**FOL3, Dihydrofolate synthetase in Saccharomyces cerevisiae**

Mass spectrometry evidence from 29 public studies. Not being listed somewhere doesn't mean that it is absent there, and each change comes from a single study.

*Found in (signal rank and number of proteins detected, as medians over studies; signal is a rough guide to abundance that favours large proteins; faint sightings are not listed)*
* cultured cells: rank 2200 of 3800 (27 studies, middle half 1700 to 2500)

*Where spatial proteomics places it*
* cytosol: yeast cells

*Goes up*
* wild-type Saccharomyces cerevisiae cells grown in SCD medium; tunicamycin (4 h) vs untreated: 1.7× (n=4)
* chromatin fraction of alpha-factor G1-arrested Saccharomyces cerevisiae cells; Zeocin vs untreated, in wild-type cells: 1.4× (n=3)

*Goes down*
* mitochondria isolated from Saccharomyces cerevisiae YPH499 cells; Sam37 S194E,S199E,T201E phosphomimetic mutant vs wild type, both at 37 °C: 1.7× (n=4)